Title: Lgals9 (Galectin-9), Mus musculus (entries 1 to 164 of 328)

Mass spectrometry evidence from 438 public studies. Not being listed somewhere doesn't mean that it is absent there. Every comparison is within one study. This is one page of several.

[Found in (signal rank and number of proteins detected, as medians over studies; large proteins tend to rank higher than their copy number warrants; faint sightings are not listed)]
  bone marrow pro/pre-B cells; #230 of 4200 (1 study)
  cortical thymic epithelial cells; #200 of 2900 (1 study)
  preCFU-E bone marrow progenitors; #260 of 4400 (1 study)
  hepatoma cells; #400 of 8600 (1 study)
  thymus; #480 of 7800 (3 studies, 400 to 950)
  jejunum; #400 of 5400 (3 studies, 290 to 1000)
  preMegE bone marrow progenitors; #380 of 4200 (1 study)
  leukemia stem cells; #490 of 6100 (2 studies, 340 to 630)
  Hoxb8-FL cells; #320 of 2600 (1 study)
  gastric epithelial cells; #430 of 4400 (1 study)
  Hoxb8 progenitor cells; #470 of 4800 (1 study)
  naive CD4+ T cells; #430 of 3800 (3 studies, 350 to 820)
  iKras PDAC cells; #500 of 5100 (1 study)
  cultured microglia; #600 of 7000 (1 study)
  bone marrow stromal cells; #200 of 800 (1 study)
  hematopoietic progenitor cells; #590 of 6600 (1 study)
  pre-B cells; #410 of 3000 (2 studies, 300 to 530)
  peritoneal mast cells; #570 of 4700 (1 study)
  Paneth cells; #600 of 4600 (1 study)
  liver; #600 of 4500 (96 studies, middle half 460 to 780)
  pericytes; #670 of 5000 (1 study)
  fetal liver HSPCs; #580 of 3800 (1 study)
  intestinal epithelial cells; #830 of 7300 (1 study)
  intestinal organoids; #660 of 4600 (3 studies, 490 to 1600)
  blood progenitor cells; #900 of 8300 (1 study)
  kidney glomerulus; #950 of 8800 (1 study)
  Paneth cells (Mus musculus with Salmonella enterica); #690 of 4600 (1 study)
  microglia; #800 of 5600 (10 studies, middle half 490 to 980)
  stomach; #950 of 7700 (3 studies, 840 to 1500)
  glomerular endothelial cells; #690 of 4000 (1 study)
  hepatocytes; #800 of 5300 (4 studies, 250 to 1300)
  peritoneal macrophages; #910 of 6800 (1 study)
  AML12 cells; #710 of 4100 (3 studies, 660 to 1000)
  mast cells; #910 of 6600 (1 study)
  lineage-negative bone marrow cells; #720 of 4000 (1 study)
  hematopoietic stem cells; #840 of 5100 (2 studies, 710 to 980)
  LSK hematopoietic stem and progenitor cells; #460 of 1500 (1 study)
  bEnd.3 cells; #880 of 5300 (2 studies, 740 to 1000)
  spleen; #980 of 6300 (12 studies, middle half 890 to 1500)
  mesangial cells; #730 of 3500 (1 study)
  bone marrow; #840 of 4400 (4 studies, 570 to 1300)
  calvaria; #860 of 4600 (1 study)
  blood basophils; #790 of 3700 (1 study)
  forearm bone; #1000 of 6400 (1 study)
  cecal submucosal edema; #600 of 2100 (1 study)
  skin fibroblasts; #970 of 5400 (1 study)
  pancreatic cancer organoids; #960 of 5100 (1 study)
  bone marrow-derived dendritic cells (Mus musculus with Murine coronavirus); #680 of 2600 (1 study)
  liver endothelial cells; #890 of 4100 (1 study)
  bone marrow-derived macrophages (Mus musculus with Mycobacterium avium); #670 of 2100 (1 study)
  pelvis; #1100 of 6100 (1 study)
  blood myeloid cells; #1100 of 6000 (1 study)
  peritoneal exudate cells; #1000 of 4700 (1 study)
  Hepa 1-6 cells; #1200 of 6100 (2 studies, 520 to 1800)
  colon; #910 of 3700 (10 studies, middle half 650 to 1100)
  reprogrammed hepatocytes; #940 of 3800 (1 study)
  small intestine epithelium; #1000 of 4200 (2 studies, 810 to 1200)
  femur; #940 of 3700 (2 studies, 780 to 1100)
  splenic red pulp macrophages; #1200 of 6400 (1 study)
  primary hepatocytes; #1100 of 4900 (2 studies, 840 to 1300)
  preosteoclasts; #1200 of 5600 (1 study)
  colon (Mus musculus with Citrobacter rodentium); #1100 of 4700 (1 study)
  liver-recruited macrophages; #1100 of 4600 (1 study)
  intestine; #1300 of 6000 (4 studies, 810 to 2200)
  glomeruli; #1700 of 9700 (1 study)
  splenic CD4+ T cells; #730 of 1700 (1 study)
  cortical GFP-negative cells; #1100 of 3900 (2 studies, 920 to 1300)
  spleen T cells; #1100 of 3300 (1 study)
  spleen B cells; #1400 of 5900 (2 studies, 1200 to 1600)
  ileum; #1500 of 6100 (1 study)
  activated CD4+ T cells; #1300 of 4600 (2 studies, 1100 to 1500)
  3T3-L1 adipocytes; #1000 of 3000 (1 study)
  spinal cord macrophages; #1800 of 8400 (1 study)
  T cells; #1400 of 5100 (4 studies, 710 to 4500)
  liver sinusoidal endothelial cells; #1600 of 6500 (1 study)
  pulmonary artery smooth muscle cells; #950 of 2200 (1 study)
  RIL-175 cells; #880 of 1900 (1 study)
  hepatocellular carcinoma tumor; #690 of 1100 (1 study)
  RAW264.7 cells; #1400 of 4500 (2 studies, 840 to 1900)
  GT1-7 cells; #1400 of 4200 (1 study)
  bone marrow-derived macrophages; #1300 of 3600 (13 studies, middle half 780 to 1700)
  naive CD8+ T cells; #1500 of 4700 (2 studies, 1300 to 1600)
  marginal zone B cells; #1500 of 4900 (1 study)
  dorsal root ganglion; #2000 of 8800 (2 studies, 1700 to 2300)
  splenic marginal zone B cells; #1500 of 4900 (1 study)
  CLU177 cells; #1400 of 4100 (1 study)
  B cells; #1700 of 6000 (3 studies, 1100 to 5100)
  glomerulus; #1400 of 4200 (5 studies, 1000 to 2300)
  thoracic aorta; #1900 of 7900 (1 study)
  MEF cells; #1600 of 5100 (1 study)
  CD4+ T cells; #1800 of 6600 (8 studies, middle half 800 to 2500)
  bone marrow inflammatory monocytes; #1800 of 6700 (1 study)
  large intestine; #1900 of 7300 (1 study)
  Hoxb8-derived neutrophils; #1400 of 3900 (1 study)
  small intestine; #1700 of 6000 (2 studies, 780 to 2700)
  lung; #1700 of 5700 (19 studies, middle half 1400 to 2000)
  AML cells; #1800 of 5600 (1 study)
  lymph node fibroblastic reticular cells; #1300 of 2800 (1 study)
  bone marrow neutrophils; #1600 of 4000 (3 studies, 480 to 1900)
  sciatic nerve; #2100 of 7000 (3 studies, 1600 to 2500)
  E0771 cells; #1900 of 6000 (1 study)
  pancreatic ductal adenocarcinoma xenograft (Homo sapiens with Mus musculus); #1300 of 2800 (1 study)
  immortalized macrophages; #1100 of 1900 (1 study)
  subcutaneous white adipose tissue; #2000 of 6100 (3 studies, 1800 to 2000)
  gonadal white adipocytes; #2200 of 7600 (1 study)
  macrophages; #1900 of 5500 (2 studies, 1400 to 2500)
  J774A.1 cells; #2000 of 5900 (1 study)
  adipose tissue; #2100 of 6500 (1 study)
  cecum; #1700 of 4200 (1 study)
  bone marrow-derived dendritic cells; #1400 of 2900 (2 studies, 900 to 1900)
  NIH-3T3 cells; #1800 of 4900 (5 studies, 730 to 2800)
  C2C12 cells; #2100 of 6100 (2 studies, 1800 to 2400)
  pancreas; #2400 of 7400 (2 studies, 2000 to 2800)
  pancreatic cancer cells; #2400 of 7100 (1 study)
  cardiac outflow tract; #2200 of 6200 (1 study)
  alveolar type 2 cells; #1700 of 3700 (1 study)
  gonadal adipose tissue; #2300 of 6400 (1 study)
  reticulocytes; #1300 of 2000 (1 study)
  subcutaneous adipose tissue; #2300 of 6200 (2 studies, 1800 to 2900)
  lung neutrophils; #1900 of 4000 (2 studies, 1500 to 2300)
  monocytic MDSCs; #1300 of 1900 (1 study)
  BV-2 cells; #2500 of 7100 (2 studies)
  C2C12 myotubes; #2200 of 5400 (2 studies, 1400 to 3000)
  cerebrospinal fluid; #1600 of 2800 (1 study)
  CD8+ T cells; #2500 of 6800 (10 studies, middle half 1300 to 2700)
  lung tumor; #2100 of 5000 (2 studies, 1700 to 2600)
  cortical astrocytes; #2500 of 6500 (1 study)
  ML-1 cells; #2600 of 7000 (1 study)
  ovary; #2600 of 6900 (2 studies, 2300 to 2800)
  embryonic fibroblasts; #2000 of 4200 (15 studies, middle half 1500 to 3200)
  Pfa1 cells; #2000 of 4100 (1 study)
  mIMCD-3 cells; #2200 of 5100 (2 studies, 1600 to 2900)
  brain endothelial cells; #2100 of 4300 (5 studies, 630 to 2500)
  colon epithelial cells; #2600 of 6800 (3 studies, 1100 to 3400)
  heart; #2300 of 4900 (12 studies, middle half 1900 to 3100)
  skin; #2400 of 5500 (2 studies, 1600 to 3300)
  aortic root; #1600 of 2400 (1 study)
  lung adenocarcinoma cells; #2500 of 5500 (1 study)
  activated B cells; #2900 of 7800 (2 studies, 2300 to 3600)
  proximal colon; #2600 of 5900 (1 study)
  fibroblasts; #2700 of 6400 (2 studies, 2400 to 3100)
  colon epithelium (Mus musculus with Citrobacter rodentium); #2700 of 6300 (1 study)
  aorta; #2300 of 4400 (3 studies, 2000 to 2900)
  Th2 cells; #2900 of 7200 (2 studies, 2100 to 3700)
  cardiomyocytes; #2600 of 5800 (2 studies, 1700 to 3600)
  right ventricle; #2400 of 4900 (1 study)
  mini-oocytes; #2700 of 6000 (1 study)
  nucleus pulposus; #2300 of 4300 (1 study)
  immortalized bone marrow-derived macrophages; #2600 of 5400 (2 studies, 2200 to 2900)
  visceral adipose tissue; #2800 of 6300 (2 studies, 2700 to 3000)
  podocytes; #3100 of 7400 (1 study)
  cytotoxic T cells; #3000 of 6700 (4 studies, 2000 to 4400)
  left ventricle; #2600 of 5100 (2 studies, 2400 to 2800)
  intestinal crypts; #2300 of 3800 (2 studies, 2000 to 2500)
  heart left ventricle; #2600 of 5100 (1 study)
  lymph node T cells; #3100 of 7000 (1 study)
  diaphragm; #2900 of 6100 (1 study)
  calvarial osteoblasts; #2700 of 4800 (1 study)
  brown adipose tissue; #3000 of 6000 (4 studies, 2600 to 4000)
  tendon; #2400 of 3600 (1 study)
  skeletal muscle; #3500 of 7500 (2 studies, 3300 to 3600)
  Ba/F3 cells; #3000 of 5700 (1 study)
  kidney; #3100 of 5900 (13 studies, middle half 2500 to 3300)
  neuroblastoma tumor; #3700 of 8200 (2 studies, 3100 to 4300)